## Proenkephalin-A (Penk) in Mus musculus [P22005]

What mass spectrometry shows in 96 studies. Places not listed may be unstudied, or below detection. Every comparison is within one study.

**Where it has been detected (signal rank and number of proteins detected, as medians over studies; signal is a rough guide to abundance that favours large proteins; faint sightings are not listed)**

cerebrospinal fluid  #48 of 900 (8 studies, middle half 30 to 75)
brain interstitial fluid  #53 of 510 (1 study)
somatosensory cortex  #110 of 250 (1 study)
nucleus accumbens  #520 of 1700 (4 studies, 300 to 1100)
striatum  #1100 of 5200 (8 studies, middle half 740 to 1900)
hypothalamus  #1100 of 3900 (9 studies, middle half 870 to 1800)
fibroblasts  #1800 of 7900 (1 study)
caudate putamen  #810 of 1500 (1 study)
medial forebrain bundle  #920 of 1500 (1 study)
cerebellum  #1900 of 5700 (6 studies, 6 to 4100)
spinal cord  #1600 of 3500 (3 studies, 820 to 2400)
blood plasma  #1300 of 2400 (1 study)
ventral tegmental area  #1600 of 3200 (1 study)
brain  #2300 of 5800 (26 studies, middle half 1600 to 3500)
cortex  #2300 of 5400 (2 studies, 2100 to 2500)
colon  #3000 of 8200 (4 studies, 1000 to 3500)
thalamus  #3300 of 8800 (1 study)
corpus callosum  #2700 of 5100 (2 studies, 1700 to 3800)
hippocampus  #2900 of 5500 (9 studies, middle half 1900 to 3300)
cecum  #2600 of 4200 (1 study)
cortical neurons  #3700 of 8600 (1 study)
cerebral cortex  #3500 of 6900 (6 studies, 2700 to 4400)
intestine  #4100 of 7800 (2 studies, 3100 to 5200)
round spermatids  #4200 of 6100 (2 studies, 3600 to 4800)
stomach  #5200 of 8000 (2 studies, 5100 to 5300)

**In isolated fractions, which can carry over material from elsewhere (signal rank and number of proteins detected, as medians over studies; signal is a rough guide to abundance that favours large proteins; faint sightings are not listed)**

brain, peptide fraction (molecular weight cut-off filtrate)  #3 of 630 (1 study)
inferior colliculus, synaptosome-enriched P2 fraction  #1300 of 4700 (1 study)

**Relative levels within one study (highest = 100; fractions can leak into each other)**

cerebellum 100, cerebral cortex 30, hippocampus 30
brain 100, large intestine 25
striatum 100, frontal cortex 43, tectum 39, olfactory bulb 38, down to hippocampus 14

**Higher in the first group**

4 weeks vs 1 week of age — brain of C57BL/6J mice — 2.2x (n=9)
CD3/CD28 activation for 24 h vs non-stimulated, empty vector — primary CD4+ T cells from mice transduced with an empty vector — 9.7x (n=4)
CD3/CD28 activation for 48 h vs non-stimulated, empty vector — primary CD4+ T cells from mice transduced with an empty vector — 17x (n=4)
round spermatids vs late diplotene spermatocytes — sorted male germ cells from mouse testis — 4.4x (n=3)
proximal tubule megalin deletion vs Cre-negative control, before cardiac arrest and CPR — 24 h urine collections from adult LRP2(fl/fl);apoE-Cre mice — 5.4x (n=2)

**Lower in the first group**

A30P alpha-synuclein transgenic vs wild type, at 18 months of age — cerebrospinal fluid of mice — 1.8x (n=6)
18 months vs 3 months of age, A30P transgenic — cerebrospinal fluid of mice — 2.1x (n=6)
APP NL-G-F knock-in vs wild type, 12 months old — CD11b-positive microglia isolated from cerebrum of mice — 3x (n=3)

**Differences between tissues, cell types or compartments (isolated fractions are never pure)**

isolated brain endothelial cells vs full brain tissue — Mus musculus — 40x lower (n=4)
cerebellum vs frontal cortex — Mus musculus — 1.8x lower (n=8)
dorsal spinal cord vs dorsal root ganglia — Mus musculus — quantified only in Spinal cord (n=6)

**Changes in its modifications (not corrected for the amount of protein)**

S252 phosphorylation (P22005): HBSS starvation (1 h) vs fed DMEM, in ULK1-re-expressing cells — ULK1/ULK2 double knockout mouse embryonic fibroblasts — 2.9x lower (n=5)